Clathrin adapter accessory protein LAA2 (LAA2), Saccharomyces cerevisiae

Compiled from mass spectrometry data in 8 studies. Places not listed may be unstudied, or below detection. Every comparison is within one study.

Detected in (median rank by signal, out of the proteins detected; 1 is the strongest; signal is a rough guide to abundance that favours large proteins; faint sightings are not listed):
- cultured cells	rank 2200 of 3800 (7 studies, 1800 to 2800)

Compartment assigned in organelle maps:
- cytosol	yeast cells

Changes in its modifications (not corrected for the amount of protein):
- S276 phosphorylation (P32788): rapamycin for 1 h vs untreated, in npr1 deletion cells [Saccharomyces cerevisiae cells grown in synthetic dextrose complete medium]: 1.6-fold lower (n=3)